## NUDCD3 (NudC domain-containing protein 3), Bos taurus

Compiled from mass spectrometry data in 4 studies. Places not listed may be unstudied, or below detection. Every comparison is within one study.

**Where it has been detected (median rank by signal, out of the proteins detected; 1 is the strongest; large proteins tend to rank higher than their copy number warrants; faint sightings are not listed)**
- arcuate nucleus — #1700 of 4300 (1 study)
- granulosa cells — #2200 of 4100 (1 study)
- kidney — #2700 of 5200 (1 study)
- testis — #3100 of 4400 (1 study)